## LDB3 – LIM domain-binding protein 3, Homo sapiens [O75112]

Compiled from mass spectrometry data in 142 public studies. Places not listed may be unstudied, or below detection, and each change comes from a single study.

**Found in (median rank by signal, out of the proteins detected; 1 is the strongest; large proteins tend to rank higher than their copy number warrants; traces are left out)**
• heart left ventricle [#20 of 3100 (5 studies, 18 to 41)]
• skeletal muscle interstitial fluid [#9 of 380 (1 study)]
• interventricular septum [#35 of 5400 (1 study)]
• left atrial appendage [#27 of 2200 (1 study)]
• soleus muscle [#42 of 4700 (2 studies, 32 to 51)]
• left ventricle [#48 of 5000 (5 studies, 32 to 68)]
• left atrium [#56 of 5300 (1 study)]
• skeletal muscle fibers [#38 of 2200 (7 studies, 18 to 42)]
• right atrium [#62 of 5200 (2 studies, 52 to 72)]
• type 2 skeletal muscle fibers [#38 of 1900 (1 study)]
• cardiac organoids [#72 of 5200 (2 studies, 67 to 76)]
• skeletal muscle [#47 of 2100 (17 studies, middle half 39 to 63)]
• muscle-tendon tissue [#58 of 3000 (1 study)]
• type 1 skeletal muscle fibers [#51 of 1900 (1 study)]
• right atrial appendage [#76 of 3900 (1 study)]
• heart [#63 of 2400 (6 studies, 17 to 130)]
• left ventricle myocardium [#70 of 2700 (3 studies, 19 to 120)]
• iPSC-derived cardiomyocytes [#81 of 3300 (7 studies, 25 to 3800)]
• stem cell-derived cardiomyocyte aggregates [#100 of 4000 (1 study)]
• right ventricle myocardium [#120 of 2600 (1 study)]
• myocardium [#190 of 2800 (1 study)]
• cardiac microtissue [#220 of 3300 (1 study)]
• thoracic aorta [#480 of 6800 (1 study)]
• decidua [#250 of 1900 (1 study)]
• COR-L24 cells [#620 of 8500 (1 study)]
• femoral artery [#480 of 3600 (1 study)]
• myotubes [#420 of 2500 (1 study)]
• colon submucosa/wall [#490 of 3000 (1 study)]
• anus [#490 of 2600 (1 study)]
• prostate [#550 of 2500 (3 studies, 400 to 710)]
• iPSC-derived cardiac cells [#930 of 6800 (1 study)]
• mitral valve [#500 of 1900 (2 studies, 290 to 700)]
• tonsil [#610 of 2200 (1 study)]
• Merkel cell carcinoma xenograft tumor (Homo sapiens with Mus musculus) [#1500 of 11000 (1 study)]
• coronary artery [#480 of 880 (1 study)]
• iPSC-derived cardioids [#1100 of 4600 (1 study)]
• entorhinal cortex [#1200 of 4800 (1 study)]
• carotid atherosclerotic plaque [#1000 of 3000 (2 studies, 530 to 1500)]
• carotid artery [#940 of 2200 (1 study)]
• fibroblastic foci [#1100 of 2700 (1 study)]
• MKL-1 cells (Homo sapiens with Merkel cell polyomavirus) [#1300 of 3900 (1 study)]
• visceral adipose tissue [#1100 of 2500 (1 study)]
• surgical drain fluid [#970 of 1700 (1 study)]
• induced neurons [#2100 of 6700 (4 studies, 970 to 6700)]
• kidney tubulointerstitium [#2300 of 6800 (1 study)]
• JeKo-1 cells [#2100 of 5500 (1 study)]
• colon [#1900 of 4400 (3 studies, 1400 to 2500)]
• occipital artery [#1800 of 4200 (1 study)]
• tumor [#2300 of 6200 (1 study)]
• liver [#2600 of 7500 (2 studies, 1300 to 3800)]
• trigeminal ganglion [#1500 of 2300 (1 study)]
• midbrain organoids [#2400 of 6300 (1 study)]
• oral squamous cell carcinoma [#2100 of 4600 (1 study)]
• meninges [#1600 of 2400 (1 study)]
• skin [#1900 of 3400 (3 studies, 1200 to 2600)]
• lung [#3100 of 8300 (2 studies, 2800 to 3300)]
• KYSE-270 cells [#3200 of 8300 (1 study)]
• cortical organoids [#2100 of 3400 (1 study)]
• skull bone marrow [#2500 of 4300 (1 study)]
• Huh7 xenograft tumor (Homo sapiens with Mus musculus) [#2600 of 4400 (1 study)]
• urinary bladder [#2600 of 4600 (1 study)]
• iPSC-derived neurons [#3600 of 8200 (2 studies, 2900 to 4300)]
• pelvis bone marrow [#3000 of 5500 (1 study)]
• testis [#3100 of 5700 (1 study)]
• synovial membrane [#3500 of 7000 (1 study)]
• temporal artery [#2700 of 4200 (1 study)]
• pancreatic neuroendocrine neoplasm [#3600 of 7000 (1 study)]
• NB1 cells [#4000 of 8300 (2 studies, 2900 to 5000)]
• colorectal tumor [#4400 of 10000 (1 study)]
• head and neck squamous cell carcinoma tumor [#4400 of 9200 (1 study)]
• white matter [#4000 of 6900 (1 study)]
• skull [#3500 of 5100 (1 study)]
• pelvis [#3700 of 5400 (1 study)]
• substantia nigra [#3600 of 5200 (1 study)]
• breast [#4500 of 7300 (1 study)]
• HFFF2 cells [#4300 of 6700 (1 study)]
• kidney cortex [#4200 of 6200 (1 study)]
• kidney [#4300 of 6400 (1 study)]
• HFFF-TERT fibroblasts (Homo sapiens with Human betaherpesvirus 5) [#4300 of 6200 (1 study)]
• fibroblasts (Homo sapiens with Murine respirovirus) [#4900 of 7300 (1 study)]
• fibroblasts [#4900 of 7300 (1 study)]
• ovarian tumor [#5900 of 8900 (1 study)]

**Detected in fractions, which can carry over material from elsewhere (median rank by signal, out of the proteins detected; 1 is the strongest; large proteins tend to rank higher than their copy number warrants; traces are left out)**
• left ventricle, extracellular matrix [#32 of 190 (1 study)]
• skeletal muscle, mitochondria-enriched fraction [#93 of 1100 (1 study)]
• aorta, whole extract [#410 of 2000 (1 study)]
• aorta, heparin cation exchange peak [#430 of 1900 (1 study)]
• A549 cells, late endosomes (Homo sapiens with Influenza A virus) [#1800 of 7200 (1 study)]

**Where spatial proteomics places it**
• nucleus (UniProt gives cytoplasm and perinuclear region) [NCI-H1568 cells, NCI-H1975 cells]

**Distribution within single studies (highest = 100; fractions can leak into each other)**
• SUM185PE cells 100, HCC1937 cells 10, BT-549 cells 9, MDA-MB-468 cells 9, down to HCC2157 cells 7
• fractions of aorta: heparin cation exchange peak 100, whole extract 96, anion exchange late peak 41

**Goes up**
• human embryonic stem cell-derived skeletal muscle myotubes (GENEA016 line) differentiated in culture; testosterone, follistatin and myokine cocktail combined vs untreated: 3.2× (n=3)
• human embryonic stem cell-derived skeletal muscle myotubes (GENEA016 line) differentiated in culture; follistatin vs untreated: 3.5× (n=3)
• proliferative early-passage human IMR90 lung fibroblasts; DMAG-17 (3 days) vs untreated: 2.4× (n=3)
• H9 human embryonic stem cells differentiating into induced neurons by NGN2 induction; day 2 vs day 0 of neuronal differentiation: 1.4× (n=2)
• H9 human embryonic stem cells differentiating into induced neurons by NGN2 induction; day 4 vs day 0 of neuronal differentiation: 1.3× (n=2)
• H9 human embryonic stem cells differentiating into induced neurons by NGN2 induction; day 6 vs day 0 of neuronal differentiation: 3.9× (n=2)
• H9 human embryonic stem cells differentiating into induced neurons by NGN2 induction; day 8 vs day 0 of neuronal differentiation: 9× (n=2); this study has 2 more such comparisons
• human H9 embryonic stem cell-derived induced neurons at day 12 of differentiation; FAM134C-GFP expression vs wild type: 1.3× (n=3)
• human iPSC-derived cells carrying doxycycline-inducible NGN2, cultured feeder-free; day 7 of neuronal induction vs undifferentiated iPSCs: quantified only in Day 7 neurons (n=3)
• human iPSC-derived cells carrying doxycycline-inducible NGN2, cultured feeder-free; day 14 of neuronal induction vs undifferentiated iPSCs: quantified only in Day 14 neurons (n=3)
• human NGN3-inducible iPSC-derived neurons (NGN3m line) differentiated in culture; day 3 vs day 0 of doxycycline-induced NGN3 differentiation: quantified only in Day 3 (n=3)
• human NGN3-inducible iPSC-derived neurons (NGN3m line) differentiated in culture; day 5 vs day 0 of doxycycline-induced NGN3 differentiation: quantified only in Day 5 (n=3)
• human NGN3-inducible iPSC-derived neurons (NGN3m line) differentiated in culture; day 5 vs day 3 of doxycycline-induced NGN3 differentiation: 1.8× (n=3)
• human JeKo-1 mantle cell lymphoma cells with CRISPR activation; RNF19B activation vs non-targeting control, both after CTL019 CAR-T cells: 2× (n=3)
• immortalized human KM155C25 skeletal muscle satellite cells; differentiation day 1 (24 h) vs proliferating myoblasts (day -1): 1.5× (n=3)
• immortalized human KM155C25 skeletal muscle satellite cells; differentiation day 2 (48 h) vs proliferating myoblasts (day -1): 2× (n=3)
• immortalized human KM155C25 skeletal muscle satellite cells; differentiation day 3 (72 h) vs proliferating myoblasts (day -1): 3.9× (n=3)
• immortalized human KM155C25 skeletal muscle satellite cells; differentiation day 4 (96 h) vs proliferating myoblasts (day -1): 6.3× (n=3)
• human MKL-1 Merkel cell carcinoma cells; TA shRNA knockdown vs wild type (10 days): 1.6× (n=3)
• human MO3.13 oligodendroglial cell line; PMA (96 h) vs untreated: quantified only in PMA 96 h (n=3)
• human MO3.13 oligodendroglial cell line; PMA vs untreated: quantified only in PMA (n=3)
• primary human myotubes differentiated in culture from skeletal muscle myoblasts in serum-free medium; IGF1 supplementation vs none, day 3 of differentiation: 3.2× (n=4)
• primary human myotubes differentiated in culture from skeletal muscle myoblasts in serum-free medium; IGF1 supplementation vs none, day 5 of differentiation: 3× (n=4)
• primary human myotubes differentiated in culture from skeletal muscle myoblasts in serum-free medium; IGF1 supplementation vs none, day 7 of differentiation: 2.1× (n=4)
• primary human myotubes differentiated in culture from skeletal muscle myoblasts in serum-free medium; IGF1 supplementation vs none, day 8 of differentiation: 2× (n=4); this study has 4 more such comparisons
• human OCI-Ly18 diffuse large B cell lymphoma cells; DOT1L inhibitor plus EZH2 inhibitor vs DMSO: 1.6× (n=4)
• human OCI-Ly8 diffuse large B cell lymphoma cells; DOT1L inhibitor vs DMSO: 1.7× (n=4)
• human OCI-Ly8 diffuse large B cell lymphoma cells; EZH2 inhibitor vs DMSO: 1.6× (n=4)
• human OCI-Ly8 diffuse large B cell lymphoma cells; DOT1L inhibitor plus EZH2 inhibitor vs DMSO: 3.2× (n=4)

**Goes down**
• adrenal gland tissue from children; adrenocortical tumour vs normal adrenal tissue: 3.1× (n=32)
• surgically resected breast tissue from patients with triple-negative breast cancer; triple-negative breast tumor vs matched adjacent non-tumor tissue: 2.9× (n=9)
• human KOLF2.1J iPSCs differentiated into neurons in culture; day 21 of neuronal differentiation vs undifferentiated iPSCs: 3.5× (n=5)
• human KOLF2.1J iPSCs differentiated into neurons in culture; day 28 of neuronal differentiation vs undifferentiated iPSCs: 5× (n=5)
• human JeKo-1 mantle cell lymphoma cells with CRISPR activation; CTL019 CAR-T cells (3 days) vs no CAR-T cells, non-targeting control: 2.5× (n=3)
• early-stage non-small cell lung cancer tumours; large cell carcinoma vs adenocarcinoma: 1.9× (n=22)
• human NB1 neuroblastoma cells; ALKAL2 (24 h) vs untreated: 1.3× (n=2)
• full-thickness skin biopsies from leg wounds of healthy older adults; 2 days after wounding vs 1 day after wounding: 1.6× (n=14)
• full-thickness skin biopsies from leg wounds of healthy older adults; 7 days after wounding vs 1 day after wounding: 2.4× (n=14)

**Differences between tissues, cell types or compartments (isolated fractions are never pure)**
• guanidine-HCl extracts of thoracic aortic aneurysm tissue from patients; anion exchange early peak vs protein extract: 2.3× lower (n=3)
• guanidine-HCl extracts of thoracic aortic aneurysm tissue from patients; anion exchange late peak vs protein extract: 2× lower (n=4)
• cortical brain tissue of healthy adult humans; isolated cerebral vessels vs bulk cortical tissue: 2× higher (n=4)
• Homo sapiens iPSC-derived cortical neurons; neurites vs somata, wild-type ZNF804A: 1.9× higher (n=5)

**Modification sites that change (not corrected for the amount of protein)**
• S223 phosphorylation (O75112): left ventricle myocardium of adult humans; advanced heart failure vs non-failing control: 3.1× lower (n=8)
• S243 phosphorylation (O75112): left ventricle myocardium of adult humans; advanced heart failure vs non-failing control: 1.6× higher (n=8)